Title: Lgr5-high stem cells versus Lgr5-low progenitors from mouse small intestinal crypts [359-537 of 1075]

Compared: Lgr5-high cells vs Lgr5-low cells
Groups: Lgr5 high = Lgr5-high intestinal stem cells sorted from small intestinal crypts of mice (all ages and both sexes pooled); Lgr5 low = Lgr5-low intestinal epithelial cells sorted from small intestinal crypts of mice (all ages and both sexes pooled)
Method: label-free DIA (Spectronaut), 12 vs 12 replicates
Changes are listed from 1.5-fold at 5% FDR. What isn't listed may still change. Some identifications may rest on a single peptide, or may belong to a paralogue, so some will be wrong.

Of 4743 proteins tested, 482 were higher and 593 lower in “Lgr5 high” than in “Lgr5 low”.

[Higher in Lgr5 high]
Cdca8 Borealin [Q8BHX3]; 2-fold, 10/11 agree
Jpt2 Jupiter microtubule associated homolog 2 [Q6PGH2]; 2-fold, 12/12 agree
Cdk6 Cyclin-dependent kinase 6 [Q64261]; 1.9-fold, 12/12 agree
Etv6 Transcription factor ETV6 [P97360]; 1.9-fold, 12/12 agree
Dclk2 Serine/threonine-protein kinase DCLK2 [Q6PGN3]; 1.9-fold, 12/12 agree
Fuca2 Plasma alpha-L-fucosidase [Q99KR8]; 1.9-fold, 12/12 agree
Pcyox1l Prenylcysteine oxidase 1-like [Q8C7K6]; 1.9-fold, 10/12 agree
Cd38 ADP-ribosyl cyclase/cyclic ADP-ribose hydrolase 1 [P56528]; 1.9-fold, 10/12 agree
Rpl37a Large ribosomal subunit protein eL43 [P61514]; 1.9-fold, 12/12 agree
Cetn2 Centrin-2 [Q9R1K9]; 1.9-fold, 4/5 agree
Smpd4 Sphingomyelin phosphodiesterase 4 [Q6ZPR5]; 1.9-fold, 12/12 agree
Dctd Deoxycytidylate deaminase [Q8K2D6]; 1.9-fold, 9/10 agree
Mapk9 Mitogen-activated protein kinase 9 [Q9WTU6]; 1.9-fold, 11/12 agree
Nop58 Nucleolar protein 58 [Q6DFW4]; 1.9-fold, 12/12 agree
Ctsb Cathepsin B [P10605]; 1.9-fold, 12/12 agree
Safb2 Scaffold attachment factor B2 [Q80YR5]; 1.9-fold, 12/12 agree
Myorg Myogenesis-regulating glycosidase [Q69ZQ1]; 1.9-fold, 9/12 agree
Syngr2 Synaptogyrin-2 [O55101]; 1.9-fold, 12/12 agree
Rbbp7 Histone-binding protein RBBP7 [Q60973]; 1.9-fold, 12/12 agree
Fam107b Protein FAM107B [Q3TGF2]; 1.9-fold, 12/12 agree
Foxa3 Hepatocyte nuclear factor 3-gamma [P35584]; 1.9-fold, 8/10 agree
Xpo7 Exportin-7 [Q9EPK7]; 1.9-fold, 12/12 agree
Arid1a AT-rich interactive domain-containing protein 1A [A2BH40]; 1.9-fold, 12/12 agree
mt-Co3 Cytochrome c oxidase subunit 3 [P00416]; 1.9-fold, 11/12 agree
Safb Scaffold attachment factor B1 [D3YXK2]; 1.9-fold, 12/12 agree
Iah1 Isoamyl acetate-hydrolyzing esterase 1 homolog [Q9DB29]; 1.9-fold, 12/12 agree
Rpf1 Ribosome production factor 1 [Q7TND5]; 1.9-fold, 8/8 agree
Uqcc3 Ubiquinol-cytochrome-c reductase complex assembly factor 3 [Q8K2T4]; 1.9-fold, 6/6 agree
Noc2l Nucleolar complex protein 2 homolog [Q9WV70]; 1.9-fold, 12/12 agree
Limk2 LIM domain kinase 2 [O54785]; 1.9-fold, 12/12 agree
Jpt1 Jupiter microtubule associated homolog 1 [P97825]; 1.9-fold, 12/12 agree
Atosa Atos homolog protein A [Q69ZK7]; 1.9-fold, 12/12 agree
Bola3 BolA-like protein 3 [Q8CEI1]; 1.8-fold, 10/12 agree
Ccna2 Cyclin-A2 [P51943]; 1.8-fold, 7/7 agree
Hmgcs2 Hydroxymethylglutaryl-CoA synthase, mitochondrial [P54869]; 1.8-fold, 12/12 agree
Rps5 Small ribosomal subunit protein uS7 [P97461]; 1.8-fold, 12/12 agree
Skp1 S-phase kinase-associated protein 1 [Q9WTX5]; 1.8-fold, 11/12 agree
Q9D937 Uncharacterized protein C11orf98 homolog; 1.8-fold, 10/11 agree
Atxn2 Ataxin-2 [O70305]; 1.8-fold, 12/12 agree
Fus RNA-binding protein FUS [P56959]; 1.8-fold, 12/12 agree
Mdc1 Mediator of DNA damage checkpoint protein 1 [Q5PSV9]; 1.8-fold, 12/12 agree
Cdv3 Protein CDV3 [Q4VAA2]; 1.8-fold, 12/12 agree
Sumo2 Small ubiquitin-related modifier 2 [P61957]; 1.8-fold, 12/12 agree
Paics Bifunctional phosphoribosylaminoimidazole carboxylase/phosphoribosylaminoimidazole succinocarboxamide synthetase [Q9DCL9]; 1.8-fold, 12/12 agree
Hnrnpdl Heterogeneous nuclear ribonucleoprotein D-like [Q9Z130]; 1.8-fold, 12/12 agree
Usf1/Usf2 Upstream stimulatory factor 1 [Q61069]; 1.8-fold, 11/11 agree
Fbxo28 F-box only protein 28 [Q8BIG4]; 1.8-fold, 5/5 agree
Pla2g4a Cytosolic phospholipase A2 [P47713]; 1.8-fold, 12/12 agree
Skt Sickle tail protein [A2AQ25]; 1.8-fold, 11/12 agree
Sap18 Histone deacetylase complex subunit SAP18 [O55128]; 1.8-fold, 12/12 agree
Tnrc6b Trinucleotide repeat-containing gene 6B protein [Q8BKI2]; 1.8-fold, 11/12 agree
Sun2 SUN domain-containing protein 2 [Q8BJS4]; 1.8-fold, 9/11 agree
Med24 Mediator of RNA polymerase II transcription subunit 24 [Q99K74]; 1.8-fold, 5/7 agree
Retreg2 Reticulophagy regulator 2 [Q6NS82]; 1.8-fold, 12/12 agree
Gripap1 GRIP1-associated protein 1 [Q8VD04]; 1.8-fold, 10/12 agree
Mkx Homeobox protein Mohawk [Q8BIA3]; 1.8-fold, 7/9 agree
Znf593 Zinc finger protein 593 [Q9DB42]; 1.8-fold, 12/12 agree
Bckdha 2-oxoisovalerate dehydrogenase subunit alpha, mitochondrial [P50136]; 1.8-fold, 11/12 agree
Fhl2 Four and a half LIM domains protein 2 [O70433]; 1.8-fold, 12/12 agree
Jagn1 Protein jagunal homolog 1 [Q5XKN4]; 1.8-fold, 12/12 agree
Scyl2 SCY1-like protein 2 [Q8CFE4]; 1.8-fold, 11/12 agree
Uqcrh Cytochrome b-c1 complex subunit 6, mitochondrial [P99028]; 1.8-fold, 12/12 agree
Fkbp3 Peptidyl-prolyl cis-trans isomerase FKBP3 [Q62446]; 1.8-fold, 12/12 agree
Snrpc U1 small nuclear ribonucleoprotein C [Q62241]; 1.8-fold, 12/12 agree
Fermt1 Fermitin family homolog 1 [P59113]; 1.8-fold, 12/12 agree
Ranbp3 Ran-binding protein 3 [Q9CT10]; 1.8-fold, 12/12 agree
Ndufab1 Acyl carrier protein, mitochondrial [Q9CR21]; 1.8-fold, 12/12 agree
Ormdl2 ORM1-like protein 2 [Q9CQZ0]; 1.8-fold, 11/12 agree
Lbh Protein LBH [Q9CX60]; 1.8-fold, 10/11 agree
Nasp Nuclear autoantigenic sperm protein [Q99MD9]; 1.8-fold, 12/12 agree
Shmt1 Serine hydroxymethyltransferase, cytosolic [P50431]; 1.8-fold, 12/12 agree
Elf1 ETS-related transcription factor Elf-1 [Q60775]; 1.8-fold, 10/11 agree
Cfdp1 Craniofacial development protein 1 [O88271]; 1.8-fold, 12/12 agree
Zhx3 Zinc fingers and homeoboxes protein 3 [Q8C0Q2]; 1.8-fold, 5/6 agree
Xpo1 Exportin-1 [Q6P5F9]; 1.8-fold, 12/12 agree
Atm Serine-protein kinase ATM [Q62388]; 1.8-fold, 12/12 agree
Uqcc1 Ubiquinol-cytochrome c reductase complex assembly factor 1 [Q9CWU6]; 1.8-fold, 11/12 agree
Rpl36a Large ribosomal subunit protein eL42 [P83882]; 1.8-fold, 11/12 agree
Kin DNA/RNA-binding protein KIN17 [Q8K339]; 1.8-fold, 4/5 agree
Rhoa Transforming protein RhoA [Q9QUI0]; 1.8-fold, 12/12 agree
Pik3c3 Phosphatidylinositol 3-kinase catalytic subunit type 3 [Q6PF93]; 1.8-fold, 11/12 agree
Uqcc5 Ubiquinol-cytochrome c reductase complex assembly factor 5 [Q8C1Q6]; 1.8-fold, 12/12 agree
Szrd1 SUZ RNA-binding domain-containing [Q6NXN1]; 1.7-fold, 12/12 agree
Rbm3 RNA-binding protein 3 [O89086]; 1.7-fold, 12/12 agree
Ube2d3 Ubiquitin-conjugating enzyme E2 D3 [P61079]; 1.7-fold, 12/12 agree
Eif4e2 Eukaryotic translation initiation factor 4E type 2 [Q8BMB3]; 1.7-fold, 12/12 agree
Fxn Frataxin, mitochondrial [O35943]; 1.7-fold, 11/12 agree
Hdgfl2 Hepatoma-derived growth factor-related protein 2 [Q3UMU9]; 1.7-fold, 12/12 agree
Diablo Diablo IAP-binding mitochondrial protein [Q9JIQ3]; 1.7-fold, 11/12 agree

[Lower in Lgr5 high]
Ca4 Carbonic anhydrase 4 [Q64444]; 2.3-fold, 12/12 agree
Slc39a4 Zinc transporter ZIP4 [Q78IQ7]; 2.3-fold, 9/9 agree
Apob Apolipoprotein B-100 [E9Q414]; 2.3-fold, 12/12 agree
Prxl2b Prostamide/prostaglandin F synthase [Q9DB60]; 2.3-fold, 12/12 agree
Mdh2 Malate dehydrogenase, mitochondrial [P08249]; 2.3-fold, 12/12 agree
Acaa1a 3-ketoacyl-CoA thiolase A, peroxisomal [Q921H8]; 2.3-fold, 12/12 agree
Scp2 Sterol carrier protein 2 [P32020]; 2.3-fold, 12/12 agree
Yif1a Protein YIF1A [Q91XB7]; 2.3-fold, 11/12 agree
Hgfac Hepatocyte growth factor activator serine protease [Q9R098]; 2.3-fold, 5/5 agree
Slc3a1 Amino acid transporter heavy chain SLC3A1 [Q91WV7]; 2.3-fold, 11/12 agree
Rnf181 E3 ubiquitin-protein ligase RNF181 [Q9CY62]; 2.3-fold, 7/8 agree
Oasl1 2'-5'-oligoadenylate synthase-like protein 1 [Q8VI94]; 2.3-fold, 11/11 agree
Cog6 Conserved oligomeric Golgi complex subunit 6 [Q8R3I3]; 2.3-fold, 12/12 agree
Reg3g Regenerating islet-derived protein 3-gamma [O09049]; 2.3-fold, 11/12 agree
Cand2 Cullin-associated NEDD8-dissociated protein 2 [Q6ZQ73]; 2.3-fold, 8/9 agree
Nek10 Serine/threonine-protein kinase Nek10 [Q3UGM2]; 2.3-fold, 11/12 agree
Tab1 TGF-beta-activated kinase 1 and MAP3K7-binding protein 1 [Q8CF89]; 2.3-fold, 12/12 agree
Dnaaf19 Dynein axonemal assembly factor 19 [Q9D9P2]; 2.3-fold, 6/6 agree
Tap1 Antigen peptide transporter 1 [P21958]; 2.3-fold, 12/12 agree
Acbd5 Acyl-CoA-binding domain-containing protein 5 [Q5XG73]; 2.3-fold, 6/6 agree
Mical1 [F-actin]-monooxygenase MICAL1 [Q8VDP3]; 2.3-fold, 12/12 agree
Rfk Riboflavin kinase [Q8CFV9]; 2.3-fold, 12/12 agree
Atp1a4 Sodium/potassium-transporting ATPase subunit alpha-4 [Q9WV27]; 2.3-fold, 11/12 agree
Gstm6 Glutathione S-transferase Mu 6 [O35660]; 2.3-fold, 9/10 agree
Nts Neurotensin/neuromedin N [Q9D3P9]; 2.3-fold, 6/6 agree
Acsl1 Long-chain-fatty-acid--CoA ligase 1 [P41216]; 2.2-fold, 12/12 agree
Ccdc167 Coiled-coil domain-containing protein 167 [Q9D162]; 2.2-fold, 11/11 agree
Ccdc134 Coiled-coil domain-containing protein 134 [Q8C7V8]; 2.2-fold, 4/4 agree
Asah2 Neutral ceramidase [Q9JHE3]; 2.2-fold, 11/12 agree
Timm23 Mitochondrial import inner membrane translocase subunit Tim23 [Q9WTQ8]; 2.2-fold, 12/12 agree
Hmgcs1 Hydroxymethylglutaryl-CoA synthase, cytoplasmic [Q8JZK9]; 2.2-fold, 12/12 agree
Pir Pirin [Q9D711]; 2.2-fold, 12/12 agree
Acot11 Acyl-coenzyme A thioesterase 11 [Q8VHQ9]; 2.2-fold, 12/12 agree
Slc34a2 Sodium-dependent phosphate transport protein 2B [Q9DBP0]; 2.2-fold, 10/11 agree
Treh Trehalase [Q9JLT2]; 2.2-fold, 12/12 agree
Rad21 Double-strand-break repair protein rad21 homolog [Q61550]; 2.2-fold, 12/12 agree
Soat2 Sterol O-acyltransferase 2 [O88908]; 2.2-fold, 12/12 agree
Cpe Carboxypeptidase E [Q00493]; 2.2-fold, 11/12 agree
H3c2 Histone H3.2 [P84228]; 2.2-fold, 9/12 agree
Habp2 Factor VII-activating protease [Q8K0D2]; 2.2-fold, 11/12 agree
Mindy1 Ubiquitin carboxyl-terminal hydrolase MINDY-1 [Q76LS9]; 2.2-fold, 12/12 agree
Inava Innate immunity activator protein [Q7TN12]; 2.2-fold, 7/7 agree
Reep6 Receptor expression-enhancing protein 6 [Q9JM62]; 2.2-fold, 12/12 agree
Capn2 Calpain-2 catalytic subunit [O08529]; 2.2-fold, 4/4 agree
Itpk1 Inositol-tetrakisphosphate 1-kinase [Q8BYN3]; 2.2-fold, 12/12 agree
Acad11 Acyl-CoA dehydrogenase family member 11 [Q80XL6]; 2.2-fold, 12/12 agree
Meak7 MTOR-associated protein MEAK7 [Q8K0P3]; 2.2-fold, 11/11 agree
Sdf2 Stromal cell-derived factor 2 [Q9DCT5]; 2.2-fold, 12/12 agree
Ehd1 EH domain-containing protein 1 [Q9WVK4]; 2.2-fold, 12/12 agree
Lgmn Legumain [O89017]; 2.2-fold, 11/12 agree
Abhd6 Monoacylglycerol lipase ABHD6 [Q8R2Y0]; 2.2-fold, 12/12 agree
Plac8 Placenta-specific gene 8 protein [Q9JI48]; 2.2-fold, 12/12 agree
Aoc1 Diamine oxidase [copper-containing] [Q8JZQ5]; 2.2-fold, 12/12 agree
Ehhadh Peroxisomal bifunctional enzyme [Q9DBM2]; 2.2-fold, 12/12 agree
Abcd1 ATP-binding cassette sub-family D member 1 [P48410]; 2.1-fold, 12/12 agree
Lmbrd1 Lysosomal cobalamin transport escort protein LMBD1 [Q8K0B2]; 2.1-fold, 12/12 agree
Mgat4a Alpha-1,3-mannosyl-glycoprotein 4-beta-N-acetylglucosaminyltransferase A [Q812G0]; 2.1-fold, 12/12 agree
Cyp4f3 Cytochrome P450 4F3 [Q99N16]; 2.1-fold, 12/12 agree
Rassf6 Ras association domain-containing protein 6 [Q80UQ2]; 2.1-fold, 6/6 agree
Rhoc Rho-related GTP-binding protein RhoC [Q62159]; 2.1-fold, 11/12 agree
Maob Amine oxidase [flavin-containing] B [Q8BW75]; 2.1-fold, 12/12 agree
Mme Neprilysin [Q61391]; 2.1-fold, 10/12 agree
Chuk Inhibitor of nuclear factor kappa-B kinase subunit alpha [Q60680]; 2.1-fold, 10/10 agree
Gnpda1 Glucosamine-6-phosphate deaminase 1 [O88958]; 2.1-fold, 12/12 agree
Ace2 Angiotensin-converting enzyme 2 [Q8R0I0]; 2.1-fold, 12/12 agree
Mrpl11 Large ribosomal subunit protein uL11m [Q9CQF0]; 2.1-fold, 12/12 agree
Lsm1 U6 snRNA-associated Sm-like protein LSm1 [Q8VC85]; 2.1-fold, 12/12 agree
Uqcrfs1 Cytochrome b-c1 complex subunit Rieske, mitochondrial [Q9CR68]; 2.1-fold, 12/12 agree
Bcas1 Breast carcinoma-amplified sequence 1 homolog [Q80YN3]; 2.1-fold, 11/12 agree
Mettl8 tRNA N(3)-cytidine methyltransferase METTL8, mitochondrial [A2AUU0]; 2.1-fold, 11/12 agree
Pfkp ATP-dependent 6-phosphofructokinase, platelet type [Q9WUA3]; 2.1-fold, 12/12 agree
Mcl1 Induced myeloid leukemia cell differentiation protein Mcl-1 homolog [P97287]; 2.1-fold, 11/12 agree
Ascc1 Activating signal cointegrator 1 complex subunit 1 [Q9D8Z1]; 2.1-fold, 11/12 agree
Prxl2a Peroxiredoxin-like 2A [Q9CYH2]; 2.1-fold, 12/12 agree
Dqx1 ATP-dependent RNA helicase homolog DQX1 [Q924H9]; 2.1-fold, 12/12 agree
Plin3 Perilipin-3 [Q9DBG5]; 2.1-fold, 12/12 agree
Pcgf6 Polycomb group RING finger protein 6 [Q99NA9]; 2.1-fold, 11/12 agree
Lrrc1 Leucine-rich repeat-containing protein 1 [Q80VQ1]; 2.1-fold, 12/12 agree
Plcd1 1-phosphatidylinositol 4,5-bisphosphate phosphodiesterase delta-1 [Q8R3B1]; 2.1-fold, 12/12 agree
Tppp Tubulin polymerization-promoting protein [Q7TQD2]; 2.1-fold, 12/12 agree
Maoa Amine oxidase [flavin-containing] A [Q64133]; 2.1-fold, 12/12 agree
Mylk Myosin light chain kinase, smooth muscle [Q6PDN3]; 2.1-fold, 12/12 agree
Zbp1 Z-DNA-binding protein 1 [Q9QY24]; 2.1-fold, 12/12 agree
Cyp4f14 Leukotriene-B4 omega-hydroxylase 3 [Q9EP75]; 2.1-fold, 12/12 agree
Ush1c Harmonin [Q9ES64]; 2.1-fold, 12/12 agree
Gpx1 Glutathione peroxidase 1 [P11352]; 2-fold, 12/12 agree
Enpp4 Bis(5'-adenosyl)-triphosphatase enpp4 [Q8BTJ4]; 2-fold, 11/12 agree
Sec31a Protein transport protein Sec31A [Q3UPL0]; 2-fold, 12/12 agree
Napg Gamma-soluble NSF attachment protein [Q9CWZ7]; 2-fold, 12/12 agree
Spryd7 SPRY domain-containing protein 7 [Q3TFQ1]; 2-fold, 12/12 agree